**Curved DNA-binding protein (NCU00422) in Neurospora crassa**

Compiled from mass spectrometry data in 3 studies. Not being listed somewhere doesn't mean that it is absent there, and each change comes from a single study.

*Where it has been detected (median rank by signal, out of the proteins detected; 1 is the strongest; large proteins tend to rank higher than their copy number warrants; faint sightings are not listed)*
* cultured cells — #86 of 3200 (2 studies, 81 to 90)
* conidia — #100 of 3600 (1 study)
* mycelium — #160 of 3600 (1 study)